CPL3 – RNA polymerase II C-terminal domain phosphatase-like 3 in Arabidopsis thaliana [Q8LL04]

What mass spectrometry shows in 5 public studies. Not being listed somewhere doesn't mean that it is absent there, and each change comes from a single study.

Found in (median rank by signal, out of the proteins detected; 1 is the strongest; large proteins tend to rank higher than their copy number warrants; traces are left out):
* seedling: #2500 of 6000 (2 studies, 2200 to 2800)

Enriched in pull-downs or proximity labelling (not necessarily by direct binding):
* GBPL3-TurboID-3HA pull-down vs wild-type control pull-down [streptavidin pull-downs from biotin-treated 7-day-old Arabidopsis thaliana seedlings]: quantified only in GBPL3 bait (n=2)
* ACINUS-TurboID vs TurboID-YFP control [streptavidin pull-downs from 10-day-old Arabidopsis thaliana seedlings]: 5.9× (n=3)
* ACINUSΔRSB-TurboID vs TurboID-YFP control [streptavidin pull-downs from 10-day-old Arabidopsis thaliana seedlings]: 9.5× (n=3)
* PININ-TurboID vs TurboID-YFP control [streptavidin pull-downs from 10-day-old Arabidopsis thaliana seedlings]: quantified only in PININ-TurboID (n=3)
* SR45-TurboID vs TurboID-YFP control [streptavidin pull-downs from 10-day-old Arabidopsis thaliana seedlings]: 3.5× (n=3)
* CRWN3-TurboID pull-down vs wild-type control [streptavidin pull-downs from one-week-old Arabidopsis thaliana seedlings]: quantified only in CRWN3 bait (n=3)